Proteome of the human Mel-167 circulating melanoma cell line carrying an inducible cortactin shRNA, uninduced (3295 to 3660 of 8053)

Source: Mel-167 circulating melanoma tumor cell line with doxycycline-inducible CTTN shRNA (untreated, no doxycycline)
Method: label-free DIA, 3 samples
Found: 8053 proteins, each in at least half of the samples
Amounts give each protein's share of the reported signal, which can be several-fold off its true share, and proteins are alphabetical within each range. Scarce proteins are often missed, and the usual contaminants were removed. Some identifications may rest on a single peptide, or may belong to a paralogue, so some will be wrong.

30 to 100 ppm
AASDHPPT
ABCB10
ABHD16A
ACADS
ACOX3
ACP5
ADCY9
ADISSP
AGAP3
AKT1
ALCAM
ALKBH2
ANGPTL2
ANKRD11
AP3B2
APOBEC3B
ARHGAP12
ARHGEF40
ARMC8
ARPIN
ASDURF
ATF7IP
ATG101
ATN1
ATP11B
ATP11C
ATP6V0A2
ATP6V0C
ATXN7L3B
BCAP29
BCL7C
BECN1
BLM
BRD3
BST1
BUB1B
BUD23
BZW1
C19orf12
C1GALT1C1
C1orf122
CAND2
CAP2
CAV2
CCDC22
CCDC43
CCDC51
CCDC59
CCNB1
CD70
CDKN2AIP
CDYL
CELF1
CHAF1A
CIT
CLP1
CMTM6
COG3
COG4
COIL
COMMD2
COMMD4
COMMD5
COQ4
COX10
CPSF3
CRELD2
CRISPLD1
CUL5
CWC27
D2HGDH
DAB2
DCAF1
DCAF8
DDX20
DDX50/DDX21
DDX52
DENND6A
DENR
DHRS11
DHRS7B
DIAPH3
DLGAP5
DNAJC25
DNASE2
DSCC1
DSTYK
DTD1
DVL2/DVL3
ECM1
ECT2
EDEM3
EIF2B3
EP300/CREBBP
EPB41
EPB41L3
ERC1
ERCC1
ESF1
EXOC3
EXOC7
EXOSC6
FAM136A
FAM210B
FARP2
FECH
FEM1B
FHL1
FIGNL1
FNDC3A
FTSJ1
FUCA1
FZD7
GAMT
GAPDHS
GATA4
GDAP1
GEMIN4
GGA1
GGPS1
GLRX
GNAI1
GNAI3
GNPTG
GOLM2
GPD1L
GPR107
GRIK2
GTF2H1
GTF2H2/GTF2H2C
GTPBP6
GYG1
HAUS4
HAX1
HEATR5B
HGH1
HIP1R
HMCN1
HOOK3
HPF1
IDH3G
IMP4
INTS12
INTS5
IPO11
IRS2
ITGA4
ITPRID2
JPT2
KCTD12
KCTD5
KDM4B
KIF20A
KIF3C/KIF3B
KIN
KIRREL1
KLC2/KLC4
KRAS
KYAT3
LOXL4
LRMDA
LRRC1
LRRC40
LYRM4
MAD1L1
MAEA
MAFF
MAN2A2/MAN2A1
MARCHF5
MARCKS
MBTPS1
MCC
MCRIP2
MED1
MED24
METTL17
MFSD10
MLANA
MOCS3
MOV10
MPST
MRPL19
MRPL2
MRPL4
MRPL49
MRPS2
MT-ND5
MYO10
NAA16
NAB2
NAGK
NAPG
NDUFA11
NDUFB3
NFIX
NFKB2
NFKBIE
NGLY1
NHERF1
NHLRC3
NID1
NIP7
NMRAL1
NOB1
NOP9
NR3C1
NSD2
NT5DC3
NUCB2
NUDT16/NUDT16L1
OS9
OSBPL2
OSBPL9
OXA1L
OXNAD1
PAK1IP1
PARL
PARP9
PEG10
PEX11B
PEX3
PEX6
PFKFB4
PHAX
PHF14
PHKG2
PHYKPL
PI4KA
PIH1D1
PIK3CA
PITRM1
PLCB4
PLEKHF1
PMS1
PNPLA8
PNPO
POLA2
POLR1A
POLR1E
POLR1G
PON2
PPM1A
PPOX
PPP4R1
PPP4R3A
PREX1
PRKAR2B
PRKCI
PRMT7
PRRC2A
PSIP1
PTGR3
PTMA
PTPRA
PXDN
PYCR3
QPCT
QRSL1
RAB11FIP1
RABGEF1
RABGGTA
RAE1
RBM5
RCN2
RCOR1
RELCH
REXO2
RFX1
RIC8A
RIOX1
RNASEH2A
RPS6KB1
RPUSD2
RUFY2
RUNX3
SAMD1
SAP18
SARS1
SBNO1
SCAMP1
SCFD2
SCLY
SCRN2
SDSL
SELENOF
SELENOT
SETD7
SGPP1
SHCBP1
SHFL
SHPK
SLC25A46
SLC36A4
SLC39A1
SLC41A3
SLC5A3
SMARCAL1
SMC5
SMIM20
SNX17
SNX4
SOX5
SPDL1
SPIRE1
SRPK1
STAT3
STK4/STK3
STX10
STX4
SYDE1
SYNE3
TAMM41
TANC1
TBC1D13
TCAF1
THOC3
TMEM129
TMEM259
TMEM41A
TMEM70
TMT1B
TPX2
TRA2B
TRAM1
TRAPPC4
TREX1
TRIM11
TRIM3
TRIM32
TSEN34
TTYH3
TXLNG
TYR
UBA5
UBA7
UBE2E3
UBE4A
UCKL1
UPF2
UPF3B
UPP1
UQCC2
UQCC6
URI1
USP16
USP32
USP4
USP47
UTP6
VANGL1
VIPAS39
VPS16
VPS26B
VPS37C
WASHC2A
WASHC5
WBP2
WDR11
XAB2
XPNPEP3
XPO6
ZBTB11
ZC3H7A
ZCCHC8
ZFYVE19
ZNHIT2